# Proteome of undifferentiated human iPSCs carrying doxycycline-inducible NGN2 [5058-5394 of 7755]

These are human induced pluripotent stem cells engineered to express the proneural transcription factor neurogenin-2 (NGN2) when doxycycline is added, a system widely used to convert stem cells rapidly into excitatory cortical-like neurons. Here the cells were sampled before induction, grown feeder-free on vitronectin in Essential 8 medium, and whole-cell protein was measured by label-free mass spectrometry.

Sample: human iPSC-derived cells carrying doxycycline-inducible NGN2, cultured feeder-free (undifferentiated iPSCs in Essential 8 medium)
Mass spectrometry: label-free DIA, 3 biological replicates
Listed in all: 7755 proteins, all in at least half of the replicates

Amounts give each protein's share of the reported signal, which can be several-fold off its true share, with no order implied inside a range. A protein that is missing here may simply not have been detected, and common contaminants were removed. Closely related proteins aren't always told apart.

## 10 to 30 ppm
AF4/FMR2 family member 1 (AFF1); Rho guanine nucleotide exchange factor 12 (ARHGEF12); Rho guanine nucleotide exchange factor 9 (ARHGEF9); Arginyl-tRNA--protein transferase 1 (ATE1); Tyrosine-protein kinase receptor UFO (AXL); BAG family molecular chaperone regulator 3 (BAG3); Cytochrome c oxidase assembly protein COX16 homolog, mitochondrial (COX16); Probable ATP-dependent RNA helicase DHX40 (DHX40); Exonuclease 3'-5' domain-containing protein 2 (EXD2).
Protocadherin Fat 1 (FAT1); F-box/LRR-repeat protein 19 (FBXL19); 5-taurinomethyluridine-[tRNA] synthase subunit GTPB3, mitochondrial (GTPBP3); Glycogenin-2 (GYG2); Biotin--protein ligase (HLCS); Homer protein homolog 2 (HOMER2); Intraflagellar transport protein 22 homolog (IFT22); Probable JmjC domain-containing histone demethylation protein 2C (JMJD1C); Methyltransferase-like 26 (METTL26).
Mitochondrial fission regulator 1 (MTFR1); 5-oxoprolinase (OPLAH); Platelet-activating factor acetylhydrolase 2, cytoplasmic (PAFAH2); Poly(A) polymerase gamma (PAPOLG); RelA-associated inhibitor (PPP1R13L); Serine/threonine-protein phosphatase 2A regulatory subunit B'' subunit alpha (PPP2R3A); Phosphatidylinositol 3,4,5-trisphosphate-dependent Rac exchanger 1 protein (PREX1); Receptor-type tyrosine-protein phosphatase kappa (PTPRK); Receptor-type tyrosine-protein phosphatase S (PTPRS).
Rap guanine nucleotide exchange factor 1 (RAPGEF1); Ribonuclease H1 (RNASEH1); Ribosomal protein S6 kinase beta-1 (RPS6KB1); Semaphorin-4C (SEMA4C); Sodium-driven chloride bicarbonate exchanger (SLC4A10); Spatacsin (SPG11); Transmembrane protein 41B (TMEM41B); WD repeat and coiled-coil-containing protein (WDCP); WD repeat-containing protein 41 (WDR41).
WD repeat-containing protein 76 (WDR76); Zinc finger C3H1 domain-containing protein (ZFC3H1); Zinc finger protein 423 (ZNF423).

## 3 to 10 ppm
Actin-related protein 5 (ACTR5); Activin receptor type-1 (ACVR1); Adenosine deaminase (ADA); Adenylate cyclase type 2 (ADCY2); Actin filament-associated protein 1 (AFAP1); Aldo-keto reductase family 1 member C3 (AKR1C3); UDP-N-acetylglucosamine transferase subunit ALG13 (ALG13); Alsin (ALS2); Anaphase-promoting complex subunit 16 (ANAPC16); Protein angel homolog 2 (ANGEL2); AP-1 complex subunit gamma-like 2 (AP1G2); AP-3 complex subunit mu-2 (AP3M2); Amyloid beta precursor protein binding family B member 1 (APBB1); Adenomatous polyposis coli protein (APC); Rho GTPase-activating protein 21 (ARHGAP21); AT-rich interactive domain-containing protein 4A (ARID4A); ARL14 effector protein (ARL14EP); ADP-ribosylation factor-like protein 15 (ARL15); Arylsulfatase F (ARSF); Argininosuccinate lyase (ASL); ATPase family AAA domain-containing protein 5 (ATAD5).
Autophagy-related protein 101 (ATG101); Autophagy-related protein 13 (ATG13); Sarcoplasmic/endoplasmic reticulum calcium ATPase 3 (ATP2A3); Beta-1,3-galactosyltransferase 6 (B3GALT6); Beta-1,4-galactosyltransferase 4 (B4GALT4); BET1 homolog (BET1); Protein bicaudal D homolog 1 (BICD1); BLOC-1-related complex subunit 6 (BORCS6); BLOC-1-related complex subunit 7 (BORCS7); Peregrin (BRPF1); Nuclear nucleic acid-binding protein C1D (C1D); Calcineurin-binding protein cabin-1 (CABIN1); VWFA and cache domain-containing protein 1 (CACHD1); Calcium-dependent secretion activator 2 (CADPS2); Calmodulin-regulated spectrin-associated protein 3 (CAMSAP3); Caspase recruitment domain-containing protein 19 (CARD19); 3-oxoacyl-[acyl-carrier-protein] reductase (CBR4); Coiled-coil domain-containing protein 71 (CCDC71); Protein Daple (CCDC88C); Vacuolar fusion protein CCZ1 homolog B (CCZ1B/CCZ1); M-phase inducer phosphatase 3 (CDC25C).
Cyclin-dependent kinase 17 (CDK17); Cyclin-dependent kinase inhibitor 1C (CDKN1C); Cerebellar degeneration-related protein 2-like (CDR2L); MICOS complex subunit MIC25 (CHCHD6); Charged multivesicular body protein 4a (CHMP4A); Metal transporter CNNM2 (CNNM2); Cytochrome c oxidase assembly factor 1 homolog (COA1); Ubiquinone biosynthesis monooxygenase COQ6, mitochondrial (COQ6); Atypical kinase COQ8A, mitochondrial (COQ8A); Coronin-2B (CORO2B); CREB-binding protein (CREBBP); Uncharacterized protein CXorf38 (CXorf38); Cytochrome P450 20A1 (CYP20A1); Cytohesin-2 (CYTH2); Disabled homolog 2-interacting protein (DAB2IP); DDB1- and CUL4-associated factor 15 (DCAF15); DDRGK domain-containing protein 1 (DDRGK1); Probable ATP-dependent RNA helicase DDX59 (DDX59); Peroxisomal 2,4-dienoyl-CoA reductase [(3E)-enoyl-CoA-producing] (DECR2); Divergent protein kinase domain 1B (DIPK1B); DIS3-like exonuclease 1 (DIS3L).
Disks large homolog 5 (DLG5); DnaJ homolog subfamily C member 16 (DNAJC16); Deoxyribonuclease-2-alpha (DNASE2); Diphthine--ammonia ligase (DPH6); Ribonuclease 3 (DROSHA); Cytoplasmic dynein 2 intermediate chain 2 (DYNC2I2); Evolutionarily conserved signaling intermediate in Toll pathway, mitochondrial (ECSIT); ER degradation-enhancing alpha-mannosidase-like protein 3 (EDEM3); Eukaryotic translation initiation factor 2-alpha kinase 3 (EIF2AK3); Endoplasmic reticulum-Golgi intermediate compartment protein 3 (ERGIC3); Endoplasmic reticulum lectin 1 (ERLEC1); Separin (ESPL1); Protein FAM124A (FAM124A); Soluble lamin-associated protein of 75 kDa (FAM169A); Protein FAM83D (FAM83D); FAST kinase domain-containing protein 3, mitochondrial (FASTKD3); F-box only protein 38 (FBXO38); F-BAR domain only protein 2 (FCHO2); Fermitin family homolog 1 (FERMT1); GRB2-associated-binding protein 1 (GAB1); Gamma-aminobutyric acid receptor subunit alpha-3 (GABRA3).
N-acetylgalactosamine-6-sulfatase (GALNS); Gigaxonin (GAN); Intron Large complex component GCFC2 (GCFC2); Glycerol-3-phosphate acyltransferase 1, mitochondrial (GPAM); Glycerol-3-phosphate acyltransferase 4 (GPAT4); G patch domain-containing protein 1 (GPATCH1); GPN-loop GTPase 1 (GPN1); G-protein coupled receptor 143 (GPR143); G-protein coupled receptor family C group 5 member C (GPRC5C); Growth factor receptor-bound protein 7 (GRB7); GTP-binding protein 2 (GTPBP2); Glucoside xylosyltransferase 1 (GXYLT1); HEAT repeat-containing protein 6 (HEATR6); Probable E3 ubiquitin-protein ligase HERC1 (HERC1); Hypoxia-inducible factor 1-alpha inhibitor (HIF1AN); Adenosine 5'-monophosphoramidase HINT3 (HINT3); Non-histone chromosomal protein HMG-14 (HMGN1); Hyaluronan mediated motility receptor (HMMR); BLOC-2 complex member HPS6 (HPS6); Heat shock factor protein 1 (HSF1); Protein-S-isoprenylcysteine O-methyltransferase (ICMT).
Inositol polyphosphate-5-phosphatase A (INPP5A); Inositol polyphosphate 5-phosphatase K (INPP5K); Immunoglobulin superfamily containing leucine-rich repeat protein 2 (ISLR2); Integrin alpha-2 (ITGA2); Integral membrane protein 2A (ITM2A); Inositol 1,4,5-trisphosphate receptor-interacting protein (ITPRIP); KAT8 regulatory NSL complex subunit 3 (KANSL3); Kinesin-like protein KIF13A (KIF13A); Kinesin-like protein KIF15 (KIF15); Kinesin-like protein KIF3A (KIF3A); Lethal(3)malignant brain tumor-like protein 3 (L3MBTL3); Laminin subunit alpha-1 (LAMA1); LIM domain-containing protein 2 (LIMD2); LIM domain kinase 1 (LIMK1); Lysosomal cobalamin transport escort protein LMBD1 (LMBRD1); Endoplasmic reticulum junction formation protein lunapark (LNPK); Ligand-dependent nuclear receptor-interacting factor 1 (LRIF1); Low-density lipoprotein receptor-related protein 10 (LRP10); Low-density lipoprotein receptor-related protein 4 (LRP4); Low-density lipoprotein receptor-related protein 8 (LRP8); Leucine-rich repeat-containing protein 20 (LRRC20).
MARCKS-related protein (MARCKSL1); Methionine--tRNA ligase, mitochondrial (MARS2); Methyl-CpG-binding domain protein 1 (MBD1); DNA helicase MCM8 (MCM8); Enoyl-[acyl-carrier-protein] reductase, mitochondrial (MECR); Mediator of RNA polymerase II transcription subunit 18 (MED18); MAX gene-associated protein (MGA); Muskelin (MKLN1); Malonyl-CoA decarboxylase, mitochondrial (MLYCD); Large ribosomal subunit protein mL42 (MRPL42); Large ribosomal subunit protein mL51 (MRPL51); Myocardin-related transcription factor A (MRTFA); Myb/SANT-like DNA-binding domain-containing protein 2 (MSANTD2); Metal-response element-binding transcription factor 2 (MTF2); Methionyl-tRNA formyltransferase, mitochondrial (MTFMT); Myotubularin-related protein 12 (MTMR12); 5-taurinomethyluridine-[tRNA] synthase subunit MTO1, mitochondrial (MTO1); Peptide chain release factor 1-like, mitochondrial (MTRF1L); E3 ubiquitin-protein ligase MYCBP2 (MYCBP2); Unconventional myosin-XIX (MYO19); Unconventional myosin-Vc (MYO5C).
NEDD4-binding protein 3 (N4BP3); Glutamine-dependent NAD(+) synthetase (NADSYN1); Neurobeachin (NBEA); Neurobeachin-like protein 2 (NBEAL2); Nuclear receptor coactivator 2 (NCOA2); Neuralized-like protein 4 (NEURL4); Neugrin (NGRN); Nucleoside diphosphate kinase 6 (NME6); Glycylpeptide N-tetradecanoyltransferase 2 (NMT2); Nucleolar protein 8 (NOL8); Nuclear receptor subfamily 6 group A member 1 (NR6A1); Nuclear receptor-binding factor 2 (NRBF2); Cytosolic Fe-S cluster assembly factor NUBP1 (NUBP1); FMR1-interacting protein NUFIP1 (NUFIP1); Nucleolar and spindle-associated protein 1 (NUSAP1); Oxysterol-binding protein-related protein 11 (OSBPL11); Oxysterol-binding protein-related protein 2 (OSBPL2); Prolyl 4-hydroxylase subunit alpha-2 (P4HA2); Partitioning defective 6 homolog alpha (PARD6A); Pre-B-cell leukemia transcription factor 1 (PBX1); Pterin-4-alpha-carbinolamine dehydratase 2 (PCBD2).
Protocadherin beta-5 (PCDHB5); Polycomb group RING finger protein 2 (PCGF2); mRNA (2'-O-methyladenosine-N(6)-)-methyltransferase (PCIF1); Programmed cell death protein 2 (PDCD2); PDZ and LIM domain protein 4 (PDLIM4); PDZ domain-containing protein 8 (PDZD8); GPI-N-acetylgalactosamine transferase PGAP4 (PGAP4); PHD finger protein 10 (PHF10); PHD finger protein 12 (PHF12); Phosphorylase b kinase regulatory subunit beta (PHKB); Phosphatidylinositol 4-kinase type 2-beta (PI4K2B); E3 SUMO-protein ligase PIAS1 (PIAS1); GPI ethanolamine phosphate transferase 3, catalytic subunit (PIGO); Phospholipase D2 (PLD2); Paraneoplastic antigen Ma2 (PNMA2); DNA polymerase epsilon catalytic subunit A (POLE); Phosphopantothenoylcysteine decarboxylase (PPCDC); Inositol hexakisphosphate and diphosphoinositol-pentakisphosphate kinase 1 (PPIP5K1); Protein phosphatase 1L (PPM1L); Neurabin-2 (PPP1R9B); Phosphatidylinositol 3,4,5-trisphosphate-dependent Rac exchanger 2 protein (PREX2).
cAMP-dependent protein kinase catalytic subunit alpha (PRKACA); Tyrosine-protein phosphatase non-receptor type 14 (PTPN14); Receptor-type tyrosine-protein phosphatase alpha (PTPRA); Peptidyl-tRNA hydrolase (PTRH1); Transcriptional regulator protein Pur-beta (PURB); Ras-related protein Rab-24 (RAB24); Ras-related protein Rab-38 (RAB38); Rab GTPase-binding effector protein 1 (RABEP1); Cell cycle checkpoint protein RAD17 (RAD17); Ral GTPase-activating protein subunit alpha-1 (RALGAPA1); Ras-related protein Rap-1A (RAP1A); Ribonucleoprotein PTB-binding 2 (RAVER2); RNA-binding protein 41 (RBM41); Receptor expression-enhancing protein 6 (REEP6); Transcription factor RFX3 (RFX3); Roundabout homolog 1 (ROBO1); Ribosomal protein S6 kinase beta-2 (RPS6KB2); Serine/Arginine-related protein 53 (RSRC1); Protein S100-A10 (S100A10); Spindle assembly abnormal protein 6 homolog (SASS6); Secernin-2 (SCRN2).
Epimerase family protein SDR39U1 (SDR39U1); Ethanolaminephosphotransferase 1 (SELENOI); Sentrin-specific protease 1 (SENP1); Plasma protease C1 inhibitor (SERPING1); N-lysine methyltransferase SETD6 (SETD6); N-sulphoglucosamine sulphohydrolase (SGSH); SH3 domain-binding glutamic acid-rich-like protein 2 (SH3BGRL2); E3 ubiquitin-protein ligase SHPRH (SHPRH); Protein Shroom3 (SHROOM3); Shootin-1 (SHTN1); NAD-dependent protein deacetylase sirtuin-3, mitochondrial (SIRT3); Spindle and kinetochore-associated protein 2 (SKA2); Monocarboxylate transporter 4 (SLC16A3); Sodium-dependent phosphate transporter 1 (SLC20A1); Long-chain fatty acid transport protein 2 (SLC27A2); Proton-coupled zinc antiporter SLC30A9, mitochondrial (SLC30A9); Solute carrier family 38 member 10 (SLC38A10); Anion exchange protein 2 (SLC4A2); Sodium/hydrogen exchanger 6 (SLC9A6); SWI/SNF-related matrix-associated actin-dependent regulator of chromatin subfamily A-like protein 1 (SMARCAL1); Histone-lysine N-methyltransferase SMYD3 (SMYD3).
Sorting nexin-24 (SNX24); Splicing regulatory glutamine/lysine-rich protein 1 (SREK1); Sulfiredoxin-1 (SRXN1); Signal transducer and activator of transcription 6 (STAT6); Stromal interaction molecule 2 (STIM2); Serine/threonine-protein kinase 38 (STK38); Sulfotransferase 1A1 (SULT1A1); Synaptotagmin-2 (SYT2); TAF6-like RNA polymerase II p300/CBP-associated factor-associated factor 65 kDa subunit 6L (TAF6L); TBC1 domain family member 10B (TBC1D10B); Transcription elongation factor A protein-like 8 (TCEAL8); Tudor domain-containing protein 3 (TDRD3); Tudor and KH domain-containing protein (TDRKH); Transcriptional enhancer factor TEF-3 (TEAD4); Transcription elongation factor, mitochondrial (TEFM); Testis-expressed protein 30 (TEX30); Alpha-globin transcription factor CP2 (TFCP2); Trans-Golgi network integral membrane protein 2 (TGOLN2); TLE family member 5 (TLE5); E3 ubiquitin-protein ligase TM129 (TMEM129); Transmembrane protein 131-like (TMEM131L).
Transmembrane protein 192 (TMEM192); Transmembrane protein 205 (TMEM205); Transmembrane protein 245 (TMEM245); Proton-transporting V-type ATPase complex assembly regulator TMEM9 (TMEM9); DNA topoisomerase 3-beta-1 (TOP3B); E3 ubiquitin-protein ligase Topors (TOPORS); E3 ubiquitin-protein ligase TRIM22 (TRIM22); Zinc finger protein RFP (TRIM27); Tripartite motif-containing protein 6 (TRIM6); Pseudouridylate synthase TRUB2, mitochondrial (TRUB2); Tuberin (TSC2); tRNA-splicing endonuclease subunit Sen2 (TSEN2); Tetraspanin-6 (TSPAN6); Tetratricopeptide repeat protein 17 (TTC17); Tetratricopeptide repeat protein 5 (TTC5); Transcription termination factor 1 (TTF1); Tyrosine-protein kinase receptor TYRO3 (TYRO3); Upstream-binding protein 1 (UBP1); Ceramide glucosyltransferase (UGCG); Netrin receptor UNC5B (UNC5B); Uracil phosphoribosyltransferase homolog (UPRT).
Vesicle transport protein USE1 (USE1); Upstream stimulatory factor 2 (USF2); Ubiquitin carboxyl-terminal hydrolase 25 (USP25); Vacuolar ATPase assembly integral membrane protein VMA21 (VMA21); Vam6/Vps39-like protein (VPS39); Actin-binding protein WASF1 (WASF1); WASH complex subunit 2A (WASHC2A); WD repeat and FYVE domain-containing protein 2 (WDFY2); WD repeat-containing protein 91 (WDR91); WD repeat domain phosphoinositide-interacting protein 2 (WIPI2); Protein YIPF1 (YIPF1); Threonylcarbamoyl-AMP synthase (YRDC); Zinc finger and BTB domain-containing protein 10 (ZBTB10); Zinc finger and BTB domain-containing protein 9 (ZBTB9); Zinc finger C2HC domain-containing protein 1A (ZC2HC1A); Zinc finger CCHC domain-containing protein 17 (ZCCHC17); Zinc finger protein 106 (ZNF106); Zinc finger protein 121 (ZNF121); Zinc finger protein 280C (ZNF280C); Zinc finger protein 574 (ZNF574); Zinc finger protein 618 (ZNF618).
Zinc finger protein 644 (ZNF644); Zinc finger protein 90 (ZNF90); Zinc finger protein 91 (ZNF91); DNA annealing helicase and endonuclease ZRANB3 (ZRANB3).